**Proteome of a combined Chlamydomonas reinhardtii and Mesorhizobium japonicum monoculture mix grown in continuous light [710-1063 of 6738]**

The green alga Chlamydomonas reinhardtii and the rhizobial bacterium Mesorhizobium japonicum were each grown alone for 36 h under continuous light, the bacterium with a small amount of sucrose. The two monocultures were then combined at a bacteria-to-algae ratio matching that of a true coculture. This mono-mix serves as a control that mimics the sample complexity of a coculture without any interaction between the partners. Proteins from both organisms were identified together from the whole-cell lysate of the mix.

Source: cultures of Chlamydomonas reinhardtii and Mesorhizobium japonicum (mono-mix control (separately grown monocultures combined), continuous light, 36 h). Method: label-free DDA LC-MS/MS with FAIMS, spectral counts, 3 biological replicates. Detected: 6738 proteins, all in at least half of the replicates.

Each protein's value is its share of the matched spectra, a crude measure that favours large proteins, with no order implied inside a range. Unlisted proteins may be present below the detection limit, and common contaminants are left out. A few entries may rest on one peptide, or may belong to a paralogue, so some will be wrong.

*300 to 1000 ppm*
AAA+ ATPase domain-containing protein (CHLRE_01g019850v5) from Chlamydomonas reinhardtii; Transaldolase (CHLRE_01g032650v5) from Chlamydomonas reinhardtii; 6-phosphogluconolactonase (CHLRE_01g034400v5) from Chlamydomonas reinhardtii; Uncharacterized protein (CHLRE_01g040000v5) from Chlamydomonas reinhardtii; ER membrane protein complex subunit 1 (CHLRE_01g042550v5) from Chlamydomonas reinhardtii; acetate--CoA ligase (CHLRE_01g055408v5) from Chlamydomonas reinhardtii; Threonine dehydratase (CHLRE_02g073200v5) from Chlamydomonas reinhardtii; RRM domain-containing protein (CHLRE_03g177200v5) from Chlamydomonas reinhardtii.
DNA replication licensing factor MCM6 (CHLRE_03g178650v5) from Chlamydomonas reinhardtii; Uncharacterized protein (CHLRE_03g199759v5) from Chlamydomonas reinhardtii; Uncharacterized protein (CHLRE_04g224750v5) from Chlamydomonas reinhardtii; UTP--glucose-1-phosphate uridylyltransferase (CHLRE_04g229700v5) from Chlamydomonas reinhardtii; Acyl-coenzyme A oxidase (CHLRE_05g232002v5) from Chlamydomonas reinhardtii; Plant heme peroxidase family profile domain-containing protein (CHLRE_05g233900v5) from Chlamydomonas reinhardtii; T-complex protein 1 subunit delta (CHLRE_05g234639v5) from Chlamydomonas reinhardtii; diaminopimelate epimerase (CHLRE_05g237400v5) from Chlamydomonas reinhardtii.
WW domain-containing protein (CHLRE_06g250800v5) from Chlamydomonas reinhardtii; Uncharacterized protein (CHLRE_06g278750v5) from Chlamydomonas reinhardtii; Uncharacterized protein (CHLRE_06g293850v5) from Chlamydomonas reinhardtii; Splicing factor 3a, subunit 3 (CHLRE_06g297750v5) from Chlamydomonas reinhardtii; Carbamoyl phosphate synthase arginine-specific small chain (CHLRE_06g308500v5) from Chlamydomonas reinhardtii; Probable glutamyl endopeptidase, chloroplastic (CHLRE_07g313122v5) from Chlamydomonas reinhardtii; AAA+ ATPase domain-containing protein (CHLRE_07g329700v5) from Chlamydomonas reinhardtii; Uncharacterized protein (CHLRE_07g332300v5) from Chlamydomonas reinhardtii.
Uncharacterized protein (CHLRE_09g417200v5) from Chlamydomonas reinhardtii; RuvB-like helicase (CHLRE_10g442700v5) from Chlamydomonas reinhardtii; ABC transporter domain-containing protein (CHLRE_11g467781v5) from Chlamydomonas reinhardtii; Phosphatase PP2A regulatory subunit A/Splicing factor 3B subunit 1-like HEAT repeat domain-containing protein (CHLRE_11g477300v5) from Chlamydomonas reinhardtii; Uncharacterized protein (CHLRE_11g479250v5) from Chlamydomonas reinhardtii; cGMP-dependent protein kinase (CHLRE_12g493250v5) from Chlamydomonas reinhardtii; MATH domain-containing protein (CHLRE_12g494000v5) from Chlamydomonas reinhardtii; magnesium-protoporphyrin IX monomethyl ester (oxidative) cyclase (CHLRE_12g510050v5) from Chlamydomonas reinhardtii.
Uncharacterized protein (CHLRE_12g513950v5) from Chlamydomonas reinhardtii; Tryptophan--tRNA ligase, cytoplasmic (CHLRE_12g522350v5) from Chlamydomonas reinhardtii; Uncharacterized protein (CHLRE_12g532100v5) from Chlamydomonas reinhardtii; Uncharacterized protein (CHLRE_12g533351v5) from Chlamydomonas reinhardtii; FACT complex subunit (CHLRE_12g540076v5) from Chlamydomonas reinhardtii; Gelsolin-like domain-containing protein (CHLRE_12g555550v5) from Chlamydomonas reinhardtii; Uncharacterized protein (CHLRE_13g562850v5) from Chlamydomonas reinhardtii; Uncharacterized protein (CHLRE_13g567600v5) from Chlamydomonas reinhardtii.
Elongation factor EF-3 (CHLRE_14g615950v5) from Chlamydomonas reinhardtii; Phosphomannomutase (CHLRE_14g626900v5) from Chlamydomonas reinhardtii; Proteasome activator Blm10 mid region domain-containing protein (CHLRE_14g628702v5) from Chlamydomonas reinhardtii; methylmalonate-semialdehyde dehydrogenase (CoA acylating) (CHLRE_16g675650v5) from Chlamydomonas reinhardtii; Uncharacterized protein (CHLRE_16g680000v5) from Chlamydomonas reinhardtii; Importin N-terminal domain-containing protein (CHLRE_16g685901v5) from Chlamydomonas reinhardtii; Acyl-coenzyme A oxidase (CHLRE_16g687350v5) from Chlamydomonas reinhardtii; NIF system FeS cluster assembly NifU C-terminal domain-containing protein (CHLRE_17g710800v5) from Chlamydomonas reinhardtii.
Elongation factor Tu, chloroplastic (CHLRE_17g737250v5) from Chlamydomonas reinhardtii; Regulator of chromosome condensation (CHLRE_17g742200v5) from Chlamydomonas reinhardtii; 1,4-alpha-glucan branching enzyme GlgB (glgB) from Mesorhizobium japonicum; Glycine--tRNA ligase beta subunit (glyS) from Mesorhizobium japonicum; Transcription elongation factor GreA (greA) from Mesorhizobium japonicum; Proline--tRNA ligase (proS) from Mesorhizobium japonicum; Large ribosomal subunit protein bL19 (rplS) from Mesorhizobium japonicum; Threonine--tRNA ligase (thrS) from Mesorhizobium japonicum.
Tryptophan synthase beta chain (trpB) from Mesorhizobium japonicum; murein L,D-transpeptidase (WP_010909455.1) from Mesorhizobium japonicum; ABC transporter substrate-binding protein (WP_010910057.1) from Mesorhizobium japonicum; cell division protein FtsZ (WP_010910248.1) from Mesorhizobium japonicum; aldehyde dehydrogenase family protein (WP_010913057.1) from Mesorhizobium japonicum; methyltransferase domain-containing protein (WP_010914775.1) from Mesorhizobium japonicum; dTDP-glucose 4,6-dehydratase (WP_010914936.1) from Mesorhizobium japonicum; aminopeptidase P family protein (WP_044548030.1) from Mesorhizobium japonicum.

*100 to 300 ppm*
ATP synthase subunit b 2 (atpF2) from Mesorhizobium japonicum; FAD-binding FR-type domain-containing protein (CHLRE_01g000350v5); Golgi apparatus protein 1 (CHLRE_01g005050v5); Fructose-bisphosphate aldolase (CHLRE_01g006950v5); NAD-dependent epimerase/dehydratase domain-containing protein (CHLRE_01g019250v5); RRM domain-containing protein (CHLRE_01g026450v5); Cytochrome P450 (CHLRE_01g027550v5); V-type proton ATPase subunit H (CHLRE_01g027800v5); Uncharacterized protein (CHLRE_01g032600v5); COP-II coat subunit (CHLRE_01g035850v5); Serine decarboxylase (CHLRE_01g038250v5); diaminopimelate decarboxylase (CHLRE_01g050100v5); Paladin (CHLRE_01g054800v5); ACT domain-containing protein (CHLRE_01g055453v5).
LsmAD domain-containing protein (CHLRE_01g063997v5); ACB domain-containing protein (CHLRE_02g074650v5); DNA-directed RNA polymerase subunit beta (CHLRE_02g075150v5); Ribosomal protein L19 (CHLRE_02g075700v5); Uroporphyrinogen decarboxylase (CHLRE_02g076300v5); Histidinol dehydrogenase, chloroplastic (CHLRE_02g077350v5); Uncharacterized protein (CHLRE_02g079300v5); Flagellar associated protein (CHLRE_02g080150v5); RRM domain-containing protein (CHLRE_02g084750v5); Uncharacterized protein (CHLRE_02g087600v5); Non-specific serine/threonine protein kinase (CHLRE_02g088750v5); Coatomer subunit delta (CHLRE_02g089100v5); Sec20 C-terminal domain-containing protein (CHLRE_02g090650v5); Ribosomal protein L15 (CHLRE_02g091100v5).
Uncharacterized protein (CHLRE_02g097650v5); Elongation factor Tu, chloroplastic (CHLRE_02g098450v5); Selenoprotein O (CHLRE_02g108250v5); Uncharacterized protein (CHLRE_02g108450v5); Large ribosomal subunit protein uL15/eL18 domain-containing protein (CHLRE_02g115200v5); NmrA-like domain-containing protein (CHLRE_02g142146v5); Uncharacterized protein (CHLRE_02g142206v5); ADP-ribosylation factor (CHLRE_02g142687v5); Glycerol-3-phosphate acyltransferase, chloroplastic (CHLRE_02g143000v5); Malate dehydrogenase (CHLRE_02g145800v5); cysteine desulfurase (CHLRE_02g146250v5); Pyruvate kinase (CHLRE_02g147900v5); NADH-cytochrome b5 reductase (CHLRE_03g145547v5); tyrosine--tRNA ligase (CHLRE_03g145727v5).
NADH dehydrogenase [ubiquinone] iron-sulfur protein 4, mitochondrial (CHLRE_03g146247v5); Pyrroline-5-carboxylate reductase (CHLRE_03g154550v5); isoamylase (CHLRE_03g155001v5); Uncharacterized protein (CHLRE_03g164000v5); glutaminase (CHLRE_03g167051v5); Phosphoglycolate phosphatase (CHLRE_03g168700v5); RRM domain-containing protein (CHLRE_03g169150v5); CR057 protein (CHLRE_03g172300v5); Ubiquinol oxidase (CHLRE_03g172500v5); Uncharacterized protein (CHLRE_03g172950v5); Kinesin motor domain-containing protein (CHLRE_03g173700v5); V-type proton ATPase subunit (CHLRE_03g176250v5); SAM-dependent MTase RsmB/NOP-type domain-containing protein (CHLRE_03g179860v5); Uncharacterized protein (CHLRE_03g182450v5).
AB hydrolase-1 domain-containing protein (CHLRE_03g193700v5); Succinate--CoA ligase [ADP-forming] subunit alpha, mitochondrial (CHLRE_03g193850v5); AAA+ ATPase domain-containing protein (CHLRE_03g201100v5); isoamylase (CHLRE_03g207713v5); RNB domain-containing protein (CHLRE_03g208100v5); TOG domain-containing protein (CHLRE_04g217935v5); RRM domain-containing protein (CHLRE_04g219950v5); RCK N-terminal domain-containing protein (CHLRE_04g220200v5); Glutamate dehydrogenase (CHLRE_05g232150v5); non-specific serine/threonine protein kinase (CHLRE_05g232750v5); ATP citrate synthase (CHLRE_05g241850v5); GUN4-like domain-containing protein (CHLRE_05g246800v5); Rhodanese domain-containing protein (CHLRE_05g247450v5); Uncharacterized protein (CHLRE_05g248050v5).
V-type proton ATPase subunit C (CHLRE_06g250250v5); Glycylpeptide N-tetradecanoyltransferase (CHLRE_06g251100v5); Quinolinate synthase, chloroplastic (CHLRE_06g251450v5); SPX domain-containing protein (CHLRE_06g251650v5); Protein phosphatase (CHLRE_06g257850v5); Pherophorin domain-containing protein (CHLRE_06g258800v5); Uncharacterized protein (CHLRE_06g260950v5); biotin synthase (CHLRE_06g261150v5); Uncharacterized protein (CHLRE_06g264350v5); Malic enzyme (CHLRE_06g268750v5); 1,4-alpha-glucan branching enzyme (CHLRE_06g270100v5); Uncharacterized protein (CHLRE_06g272850v5); NAD(P)-binding domain-containing protein (CHLRE_06g274650v5); RRM domain-containing protein (CHLRE_06g275100v5).
Uncharacterized protein (CHLRE_06g275650v5); Pyruvate kinase (CHLRE_06g280950v5); Lon protease homolog (CHLRE_06g281350v5); Uncharacterized protein (CHLRE_06g282900v5); Tr-type G domain-containing protein (CHLRE_06g284750v5); Nucleotide-diphospho-sugar transferase domain-containing protein (CHLRE_06g288500v5); Phosphoglycerate mutase (CHLRE_06g293150v5); Uncharacterized protein (CHLRE_06g295450v5); NAD(P)-binding domain-containing protein (CHLRE_06g300700v5); DUF7798 domain-containing protein (CHLRE_06g302850v5); glutamate--tRNA ligase (CHLRE_07g313700v5); DNA replication licensing factor MCM4 (CHLRE_07g316850v5); Phosphoribosylformylglycinamidine cyclo-ligase (CHLRE_07g318750v5); ATP-dependent Clp protease proteolytic subunit (CHLRE_07g331500v5).
Thiamine pyrimidine synthase (CHLRE_07g332450v5); DNA replication licensing factor MCM2 (CHLRE_07g338000v5); Fructose-1,6-bisphosphatase (CHLRE_07g338451v5); dihydrolipoyllysine-residue succinyltransferase (CHLRE_07g343700v5); PsbP C-terminal domain-containing protein (CHLRE_08g362900v5); thioredoxin-disulfide reductase (NADPH) (CHLRE_08g368400v5); UBC core domain-containing protein (CHLRE_08g370850v5); Cytochrome P450 (CHLRE_08g373100v5); glutamine--fructose-6-phosphate transaminase (isomerizing) (CHLRE_08g375500v5); 40S ribosomal protein S25 (CHLRE_08g382500v5); SH3 domain-containing protein (CHLRE_08g384864v5); Uncharacterized protein (CHLRE_09g386550v5); Branchpoint-bridging protein (CHLRE_09g386731v5); Acetyltransferase component of pyruvate dehydrogenase complex (CHLRE_09g386735v5).
histone deacetylase (CHLRE_09g387393v5); Uncharacterized protein (CHLRE_09g387600v5); Uncharacterized protein (CHLRE_09g388200v5); Flagellar associated protein (CHLRE_09g388801v5); phenylalanine--tRNA ligase (CHLRE_09g389430v5); RING-type E3 ubiquitin transferase (CHLRE_09g389450v5); Uncharacterized protein (CHLRE_09g390763v5); Uncharacterized protein (CHLRE_09g394350v5); RanBD1 domain-containing protein (CHLRE_09g394450v5); Uncharacterized protein (CHLRE_09g395880v5); GYF domain-containing protein (CHLRE_09g396326v5); Phosphate acetyltransferase (CHLRE_09g396650v5); Uncharacterized protein (CHLRE_09g400050v5); Serine/threonine-protein kinase TOR (CHLRE_09g400553v5).
FAD-binding FR-type domain-containing protein (CHLRE_09g401515v5); NADH dehydrogenase subunit 7 (CHLRE_09g405850v5); Uncharacterized protein (CHLRE_09g407700v5); protein-serine/threonine phosphatase (CHLRE_09g410600v5); Uncharacterized protein (CHLRE_09g411200v5); Uncharacterized protein (CHLRE_09g414200v5); Mitochondrial NADH:ubiquinone oxidoreductase 19 kDa subunit (CHLRE_09g416150v5); Myosin motor domain-containing protein (CHLRE_09g416250v5); SAM domain-containing protein (CHLRE_10g419950v5); Peptidase S9 prolyl oligopeptidase catalytic domain-containing protein (CHLRE_10g423300v5); S1 motif domain-containing protein (CHLRE_10g428750v5); DNA damage-binding protein 1 (CHLRE_10g432000v5); NADP-dependent oxidoreductase domain-containing protein (CHLRE_10g432900v5); Dynamin-type G domain-containing protein (CHLRE_10g433050v5).
Putative NADH:ubiquinone oxidoreductase 39 kDa subunit (CHLRE_10g434450v5); shikimate kinase (CHLRE_10g436350v5); 40S ribosomal protein S24 (CHLRE_10g456200v5); Protein kinase domain-containing protein (CHLRE_10g457700v5); aspartate kinase (CHLRE_10g458500v5); Clp R domain-containing protein (CHLRE_10g465550v5); Dihydroorotase, mitochondrial (CHLRE_11g467550v5); Tr-type G domain-containing protein (CHLRE_11g467553v5); ATP synthase F1 complex delta/epsilon subunit N-terminal domain-containing protein (CHLRE_11g467707v5); CBM20 domain-containing protein (CHLRE_11g467712v5); magnesium chelatase (CHLRE_11g477625v5); COP9 signalosome complex subunit 4 (CHLRE_11g478240v5); Large ribosomal subunit protein uL4c (CHLRE_11g479500v5); Uncharacterized protein (CHLRE_12g493550v5).
Eukaryotic translation initiation factor 3 subunit E (CHLRE_12g498100v5); Translation initiation factor eIF2B subunit epsilon (CHLRE_12g502200v5); PsbP C-terminal domain-containing protein (CHLRE_12g509050v5); UBC core domain-containing protein (CHLRE_12g510300v5); Protein kinase domain-containing protein (CHLRE_12g511850v5); Uncharacterized protein (CHLRE_12g513500v5); Eukaryotic translation initiation factor 3 subunit K (CHLRE_12g515650v5); Prohibitin (CHLRE_12g519350v5); Uncharacterized protein (CHLRE_12g520600v5); Dynamin-type G domain-containing protein (CHLRE_12g529450v5); DNA-directed RNA polymerase subunit (CHLRE_12g529600v5); CP-type G domain-containing protein (CHLRE_12g533050v5); Uncharacterized protein (CHLRE_12g537450v5); SNF2 super family (CHLRE_12g537671v5).
Small-subunit processome Utp12 domain-containing protein (CHLRE_12g538500v5); Letm1 RBD domain-containing protein (CHLRE_12g538700v5); RRM domain-containing protein (CHLRE_12g544050v5); RRM domain-containing protein (CHLRE_12g546700v5); Phosphofructokinase domain-containing protein (CHLRE_12g553250v5); Large ribosomal subunit protein bL9c (CHLRE_12g556050v5); NADP-dependent glyceraldehyde-3-phosphate dehydrogenase (CHLRE_12g556600v5); C2 domain-containing protein (CHLRE_12g559450v5); PPIase cyclophilin-type domain-containing protein (CHLRE_12g561000v5); starch synthase (CHLRE_13g579598v5); 26S proteasome regulatory subunit RPN7 (CHLRE_13g581450v5); Kinesin motor domain-containing protein (CHLRE_13g588600v5); DUF1421 domain-containing protein (CHLRE_13g590650v5); Histone H2B (CHLRE_13g590750v5).
DEAD-box ATP-dependent RNA helicase 21 (CHLRE_13g592150v5); Large ribosomal subunit protein uL15/eL18 domain-containing protein (CHLRE_14g612450v5); ABC transporter domain-containing protein (CHLRE_14g613950v5); ATP-dependent Clp protease proteolytic subunit (CHLRE_14g619100v5); non-specific serine/threonine protein kinase (CHLRE_14g619166v5); 4-hydroxy-tetrahydrodipicolinate reductase (CHLRE_14g627850v5); EndoU domain-containing protein (CHLRE_14g631900v5); PCI domain-containing protein (CHLRE_14g632775v5); CCR4-NOT transcription complex subunit 1 (CHLRE_14g632950v5); F-ATPase gamma subunit (CHLRE_15g635850v5); Iron-sulfur cluster assembly protein (CHLRE_15g643600v5); UDP-3-O-acyl-N-acetylglucosamine deacetylase (CHLRE_16g653350v5); PH domain-containing protein (CHLRE_16g653700v5); Eukaryotic translation initiation factor 3 subunit F (CHLRE_16g654500v5).
ATP-dependent RNA helicase (CHLRE_16g661900v5); Uncharacterized protein (CHLRE_16g668350v5); K Homology domain-containing protein (CHLRE_16g672750v5); Amine oxidase domain-containing protein (CHLRE_16g674950v5); peptidylprolyl isomerase (CHLRE_16g675550v5); glucose-6-phosphate 1-epimerase (CHLRE_16g677450v5); Uridine kinase (CHLRE_16g681850v5); Uncharacterized protein (CHLRE_16g682725v5); Protein kinase domain-containing protein (CHLRE_16g688526v5); Argonaute-like protein (CHLRE_16g689647v5); isoleucine--tRNA ligase (CHLRE_16g689871v5); Elongation factor P (CHLRE_16g691000v5); Flavodoxin-like domain-containing protein (CHLRE_16g691800v5); CobW C-terminal domain-containing protein (CHLRE_16g692901v5).
Eukaryotic translation initiation factor 3 subunit L (CHLRE_17g697450v5); Uncharacterized protein (CHLRE_17g697500v5); Proteasome subunit alpha type (CHLRE_17g705400v5); monodehydroascorbate reductase (NADH) (CHLRE_17g712100v5); Uncharacterized protein (CHLRE_17g712300v5); Arf-GAP domain-containing protein (CHLRE_17g715350v5); Thioredoxin domain-containing protein (CHLRE_17g715500v5); Bifunctional dihydrofolate reductase-thymidylate synthase (CHLRE_17g715900v5); Conserved oligomeric Golgi complex subunit 5 (CHLRE_17g721900v5); Dynamin-related GTPase (CHLRE_17g724150v5); Glucosidase 2 subunit beta (CHLRE_17g725350v5); tRNA nucleotidyltransferase/poly(A) polymerase RNA and SrmB- binding domain-containing protein (CHLRE_17g726000v5); TROVE domain-containing protein (CHLRE_17g726850v5); NADH:flavin oxidoreductase/NADH oxidase N-terminal domain-containing protein (CHLRE_17g727300v5).
Isopropylmalate dehydrogenase-like domain-containing protein (CHLRE_17g728800v5); Aminotransferase class I/classII large domain-containing protein (CHLRE_17g734200v5); Cullin family profile domain-containing protein (CHLRE_17g734400v5); Uncharacterized protein (CHLRE_17g734500v5); Rab-GAP TBC domain-containing protein (CHLRE_17g737050v5); AAA+ ATPase domain-containing protein (CHLRE_17g739752v5); Microtubule-associated protein EB1 (CHLRE_17g741200v5); RRM domain-containing protein (CHLRE_17g741850v5); Protein ENHANCED DISEASE RESISTANCE 2 C-terminal domain-containing protein (CHLRE_17g745697v5); phosphoribosylamine--glycine ligase (CHLRE_18g749497v5); Band 7 domain-containing protein (CHLRE_19g750847v5); Ribosome-recycling factor (frr) from Mesorhizobium japonicum; Glutamyl-tRNA(Gln) amidotransferase subunit A (gatA) from Mesorhizobium japonicum; Aspartyl/glutamyl-tRNA(Asn/Gln) amidotransferase subunit B (gatB) from Mesorhizobium japonicum.
Glucose-1-phosphate adenylyltransferase (glgC) from Mesorhizobium japonicum; 2,3-bisphosphoglycerate-dependent phosphoglycerate mutase (gpmA) from Mesorhizobium japonicum; Chaperonin GroEL 2 (groEL2) from Mesorhizobium japonicum; Chaperonin GroEL 5 (groEL5) from Mesorhizobium japonicum; Co-chaperonin GroES 1 (groES1) from Mesorhizobium japonicum; ATP-dependent protease ATPase subunit HslU (hslU) from Mesorhizobium japonicum; Intraflagellar transport protein 74 (IFT74); 4-hydroxy-3-methylbut-2-en-1-yl diphosphate synthase (flavodoxin) (ispG) from Mesorhizobium japonicum; Elongation factor 4 (lepA) from Mesorhizobium japonicum; 3-isopropylmalate dehydrogenase (leuB) from Mesorhizobium japonicum; 3-isopropylmalate dehydratase large subunit (leuC) from Mesorhizobium japonicum; UDP-N-acetylmuramate--L-alanine ligase (murC) from Mesorhizobium japonicum; Adenylosuccinate synthetase (purA) from Mesorhizobium japonicum; Large ribosomal subunit protein uL6 (rplF) from Mesorhizobium japonicum.
Large ribosomal subunit protein uL16 (rplP) from Mesorhizobium japonicum; Large ribosomal subunit protein bL17 (rplQ) from Mesorhizobium japonicum; Large ribosomal subunit protein bL31 (rpmE) from Mesorhizobium japonicum; Small ribosomal subunit protein uS3 (rpsC) from Mesorhizobium japonicum; Small ribosomal subunit protein bS6 (rpsF) from Mesorhizobium japonicum; Serine/threonine-protein kinase stt7, chloroplastic (STT7); Tryptophan--tRNA ligase (trpS) from Mesorhizobium japonicum; DEAD/DEAH box helicase (WP_010909224.1) from Mesorhizobium japonicum; homoserine dehydrogenase (WP_010909769.1) from Mesorhizobium japonicum; aspartate aminotransferase family protein (WP_010909990.1) from Mesorhizobium japonicum; prolyl oligopeptidase family protein (WP_010909991.1) from Mesorhizobium japonicum; NADH-quinone oxidoreductase subunit E (WP_010910108.1) from Mesorhizobium japonicum; DegQ family serine endoprotease (WP_010910176.1) from Mesorhizobium japonicum; thiamine pyrophosphate-binding protein (WP_010910301.1) from Mesorhizobium japonicum.
ABC transporter substrate-binding protein (WP_010910797.1) from Mesorhizobium japonicum; RNA-binding transcriptional accessory protein (WP_010911250.1) from Mesorhizobium japonicum; ATP-binding cassette domain-containing protein (WP_010911892.1) from Mesorhizobium japonicum; tol-pal system protein YbgF (WP_010912024.1) from Mesorhizobium japonicum; pyridoxal-phosphate dependent enzyme (WP_010912487.1) from Mesorhizobium japonicum; ABC transporter substrate-binding protein (WP_010912786.1) from Mesorhizobium japonicum; TRAP transporter substrate-binding protein (WP_010913001.1) from Mesorhizobium japonicum; Re/Si-specific NAD(P)(+) transhydrogenase subunit alpha (WP_010913014.1) from Mesorhizobium japonicum; extracellular solute-binding protein (WP_010913275.1) from Mesorhizobium japonicum; O-succinylhomoserine sulfhydrylase (WP_010913398.1) from Mesorhizobium japonicum; chromosome segregation protein SMC (WP_010914916.1) from Mesorhizobium japonicum; pyruvate, phosphate dikinase (WP_010914919.1) from Mesorhizobium japonicum; DUF853 domain-containing protein (WP_010914995.1) from Mesorhizobium japonicum; S9 family peptidase (WP_010915012.1) from Mesorhizobium japonicum.
electron transfer flavoprotein-ubiquinone oxidoreductase (WP_010915063.1) from Mesorhizobium japonicum; porphobilinogen synthase (WP_010915582.1) from Mesorhizobium japonicum; virB8 family protein (WP_010915836.1) from Mesorhizobium japonicum; RNA degradosome polyphosphate kinase (WP_044550119.1) from Mesorhizobium japonicum; glutathione-dependent disulfide-bond oxidoreductase (WP_044550693.1) from Mesorhizobium japonicum; aminopeptidase (WP_044551513.1) from Mesorhizobium japonicum; TldD/PmbA family protein (WP_044551682.1) from Mesorhizobium japonicum; multiubiquitin domain-containing protein (WP_244420604.1) from Mesorhizobium japonicum; VirB4 family type IV secretion system protein (WP_244420861.1) from Mesorhizobium japonicum; Membrane protein insertase YidC (yidC) from Mesorhizobium japonicum.